# cis-3,4-Methyleneheptanoylglycine

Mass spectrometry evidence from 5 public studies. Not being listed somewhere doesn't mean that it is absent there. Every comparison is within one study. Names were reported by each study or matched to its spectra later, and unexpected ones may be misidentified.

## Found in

• blood plasma (Homo sapiens)	3 studies
• blood serum (Mus musculus)	1 study
• blood plasma (Rattus norvegicus)	1 study